# 3-Phenylpropionylglycine

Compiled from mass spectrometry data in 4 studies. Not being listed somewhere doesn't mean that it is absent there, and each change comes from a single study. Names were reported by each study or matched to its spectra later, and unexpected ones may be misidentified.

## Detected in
- xenograft tumor (Homo sapiens with Mus musculus) [1 study]
- feces (Homo sapiens) [1 study]
- urine (Mus musculus) [1 study]
- urine (Mus musculus with Bacteroides thetaiotaomicron with Collinsella aerofaciens with Eubacterium rectale with Parabacteroides distasonis with Edwardsiella tarda) [1 study]
- urine (Mus musculus with Bacteroides thetaiotaomicron with Collinsella aerofaciens with Eubacterium rectale with Parabacteroides distasonis with Edwardsiella tarda with Clostridium sporogenes) [1 study]
- urine (Mus musculus with Bacteroides thetaiotaomicron) [1 study]
- urine (Mus musculus with Clostridium sporogenes) [1 study]
- urine (Mus musculus with Anaerostipes sp.) [1 study]
- urine (Mus musculus with Citrobacter portucalensis) [1 study]

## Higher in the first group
- conventional microbiota vs germ-free [cecal contents of adult male Swiss Webster mice]: 9.2-fold (n=3)
- conventional microbiota vs germ-free [feces of adult male Swiss Webster mice]: 14-fold (n=3)
- six-member bacterial community vs germ-free [urine of adult male Swiss Webster mice]: 41-fold (n=3)
- conventional microbiota vs germ-free [urine of adult male Swiss Webster mice]: 74-fold (n=3)
- Clostridium sporogenes mono-colonization vs germ-free [urine of adult male Swiss Webster mice]: 150-fold (n=3)

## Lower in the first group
- acute 1% CCl4 (single dose) vs olive oil control [serum of adult mice]: 2.1-fold (n=6)
- acute 5% CCl4 (single dose) vs olive oil control [serum of adult mice]: 4.3-fold (n=6)